NEO1 – Phospholipid-transporting ATPase NEO1 in Saccharomyces cerevisiae [P40527]

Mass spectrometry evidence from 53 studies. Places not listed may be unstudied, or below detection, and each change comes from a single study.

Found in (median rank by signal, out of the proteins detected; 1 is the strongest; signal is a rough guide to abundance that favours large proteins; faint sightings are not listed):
* cultured cells: rank 2000 of 3800 (42 studies, middle half 1600 to 2500)

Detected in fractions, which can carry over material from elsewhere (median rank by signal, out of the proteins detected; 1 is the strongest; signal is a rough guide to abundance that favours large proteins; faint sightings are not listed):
* cultured cells, ER membranes, Elo3 immunoisolation: rank 72 of 2100 (1 study)
* cultured cells, carbonate-washed membranes: rank 140 of 2900 (1 study)
* cultured cells, vacuolar membrane: rank 170 of 2600 (1 study)
* cultured cells, vacuoles: rank 250 of 1200 (2 studies, 240 to 260)
* cultured cells, crude membranes: rank 440 of 3500 (1 study)
* cultured cells, 24,000 g pellet: rank 550 of 3400 (1 study)
* cultured cells, 12,000 g pellet: rank 630 of 3600 (1 study)
* cultured cells, ER membranes, Rtn1 immunoisolation: rank 480 of 1600 (1 study)
* cultured cells, nucleus: rank 960 of 3400 (1 study)

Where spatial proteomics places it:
* Golgi apparatus: yeast cells

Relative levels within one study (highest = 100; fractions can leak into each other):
* fractions of cultured cells: carbonate-washed membranes 100, ER membranes, Rtn1 immunoisolation 67, crude membranes 44, whole 17
* fractions of cultured cells: 12,000 g pellet 100, 24,000 g pellet 94, 6,000 g pellet 48, 78,000 g pellet 29, down to cytosol 6

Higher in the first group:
* tunicamycin (4 h) vs untreated [wild-type Saccharomyces cerevisiae cells grown in SCD medium]: 2.1x (n=4)
* tunicamycin (4 h) vs untreated, in rpn4 deletion cells [wild-type Saccharomyces cerevisiae cells grown in SCD medium]: 1.7x (n=4)
* 10 h vs 0 h in sporulation medium [diploid SK1 budding yeast cells]: 1.5x (n=3)
* vps1 deletion vs wild type [vacuoles isolated from Saccharomyces cerevisiae cells]: 4.3x (n=3)

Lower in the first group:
* desiccated and rehydrated soluble fraction vs total lysate [clarified lysate of Saccharomyces cerevisiae BY4742 cells from log-phase culture]: 2.3x (n=3)

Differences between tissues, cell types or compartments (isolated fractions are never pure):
* Elo3-isolated ER membranes vs whole cell lysate [Saccharomyces cerevisiae cells expressing Elo3 bait grown in SCD complete medium]: 12x higher (n=3)
* Rtn1-isolated ER membranes vs whole cell lysate [Saccharomyces cerevisiae cells expressing Rtn1 bait grown in SCD complete medium]: 12x higher (n=3)

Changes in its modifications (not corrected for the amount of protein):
* S102 phosphorylation (P40527): 8 days of starvation vs exponential growth, both untreated [Saccharomyces cerevisiae cells grown in SD medium]: 2.4x lower (n=3)
* S144 phosphorylation (P40527): 8 days of starvation vs exponential growth, both untreated [Saccharomyces cerevisiae cells grown in SD medium]: quantified only in day 8 untreated (n=3)
* S77 phosphorylation (P40527): starvation vs exponential growth [Saccharomyces cerevisiae BY4741 cells]: 2.9x lower (n=2)
* S77 and/or S80 and/or S83 phosphorylation (P40527): nitrogen starvation vs exponential growth, wild type [Saccharomyces cerevisiae wild-type cells grown in synthetic dextrose complete medium]: 1.6x higher (n=6)
* S80 and/or S81 phosphorylation (P40527): 8 days of starvation vs exponential growth, both untreated [Saccharomyces cerevisiae cells grown in SD medium]: quantified only in day 8 untreated (n=3)
* S88 phosphorylation (P40527): starvation vs exponential growth [Saccharomyces cerevisiae BY4741 cells]: 5x higher (n=2)